# Rock1 (Rho-associated protein kinase 1) in Rattus norvegicus

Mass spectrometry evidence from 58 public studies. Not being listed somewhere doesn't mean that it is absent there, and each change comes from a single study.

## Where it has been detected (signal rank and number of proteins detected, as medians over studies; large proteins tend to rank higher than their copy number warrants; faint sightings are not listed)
* INS-1 832/13 cells	rank 610 of 3200 (1 study)
* blood	rank 430 of 1400 (1 study)
* INS-1 cells	rank 1000 of 5000 (1 study)
* oligodendrocyte precursor cells	rank 950 of 3400 (1 study)
* primitive heart tube	rank 1400 of 7100 (1 study)
* neurointermediate lobe of pituitary	rank 1500 of 7400 (2 studies, 1100 to 1900)
* right atrium	rank 1400 of 5700 (1 study)
* left atrium	rank 1500 of 5600 (1 study)
* lung	rank 1400 of 5100 (3 studies, 1300 to 2400)
* right ventricle	rank 1400 of 5300 (1 study)
* bone marrow mesenchymal stromal cells	rank 1700 of 7300 (1 study)
* left ventricle	rank 1500 of 5400 (1 study)
* INS-1E cells	rank 2200 of 10000 (1 study)
* heart primordium	rank 1900 of 7200 (1 study)
* heart ventricle	rank 1100 of 2100 (1 study)
* prostate	rank 1500 of 3900 (1 study)
* spleen	rank 1300 of 2600 (1 study)
* kidney	rank 2200 of 7300 (3 studies, 1900 to 3700)
* liver	rank 1600 of 3600 (8 studies, middle half 1400 to 2100)
* cardiomyocyte-neuron co-culture	rank 1300 of 2500 (1 study)
* lateral septum	rank 1700 of 3800 (1 study)
* heart	rank 1800 of 4100 (8 studies, middle half 980 to 2400)
* heart left ventricle	rank 1600 of 3300 (4 studies, 1500 to 2200)
* trigeminal ganglion	rank 2000 of 4800 (1 study)
* cardiomyocytes	rank 1900 of 4000 (3 studies, 560 to 2000)
* spinal cord	rank 2500 of 6700 (2 studies, 1800 to 3100)
* glomerulus	rank 2500 of 6200 (1 study)
* submandibular gland	rank 2200 of 4700 (1 study)
* cardiac fibroblasts	rank 1800 of 2800 (1 study)
* PC12 cells	rank 1800 of 2900 (2 studies, 1100 to 2500)
* frontal cortex	rank 2900 of 6700 (1 study)
* hippocampus	rank 3200 of 7300 (2 studies, 3100 to 3300)
* thymus	rank 2400 of 3800 (1 study)
* R28 cells	rank 2700 of 4200 (1 study)
* cultured neuronal cells	rank 3500 of 6300 (1 study)
* nucleus accumbens	rank 3400 of 5900 (2 studies, 2900 to 3900)
* cerebellar white matter	rank 3100 of 4900 (1 study)
* kidney tubules	rank 3600 of 5900 (1 study)
* medial amygdala	rank 3100 of 4500 (1 study)
* NR8383 cells	rank 3800 of 6000 (1 study)

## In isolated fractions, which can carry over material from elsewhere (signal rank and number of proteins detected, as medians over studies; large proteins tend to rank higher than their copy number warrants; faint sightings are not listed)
* INS-1E cells, cytoplasm	rank 940 of 6800 (1 study)

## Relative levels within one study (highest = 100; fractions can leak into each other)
* fractions of INS-1E cells: cytoplasm 100, whole 25, nucleus 3, membranes 3

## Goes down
* ATG5 knockout vs wild type [rat PC12 cells (total cell lysate)]: 2.1-fold (n=3)

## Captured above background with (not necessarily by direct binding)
* AKAP2 immunoprecipitation vs control IgG [anti-AKAP2 immunoprecipitations from primary rat cardiac fibroblasts]: quantified only in AKAP2 IP (n=3)

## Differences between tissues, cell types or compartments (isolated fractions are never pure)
* cytoplasm vs total lysate [Rattus norvegicus INS-1E cells]: 2.8-fold higher (n=3)
* membrane fraction vs total lysate [Rattus norvegicus INS-1E cells]: 12-fold lower (n=3)
* nucleus vs total lysate [Rattus norvegicus INS-1E cells]: 8-fold lower (n=3)
* tubules vs glomeruli, after ex vivo perifusion [Rattus norvegicus]: 2.9-fold lower (n=3)
* lung vs kidney [Rattus norvegicus]: 2-fold higher (n=4)

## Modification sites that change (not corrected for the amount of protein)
* S1102 phosphorylation (D3ZN37): hyperosmotic stress vs untreated [differentiated rat L6 myotubes]: 2.1-fold higher (n=3)
* S1105 phosphorylation (D3ZN37): hyperosmotic stress vs untreated [differentiated rat L6 myotubes]: 2.1-fold higher (n=3)